## Biotin biosynthesis cytochrome P450 (bioI), Bacillus subtilis

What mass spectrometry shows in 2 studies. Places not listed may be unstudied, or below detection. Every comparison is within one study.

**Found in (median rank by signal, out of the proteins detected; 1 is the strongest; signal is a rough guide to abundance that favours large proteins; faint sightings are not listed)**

  pellicle biofilm — #540 of 2500 (1 study)

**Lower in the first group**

  1 mM diamide for 1 h vs untreated control — cytosolic proteins of Bacillus subtilis 168 trp+ grown in Belitsky minimal medium — 2.8-fold (n=3)
  32 h vs 8 h of biofilm growth — pellicle biofilm of Bacillus subtilis NCIB 3610 — 1.8-fold (n=3)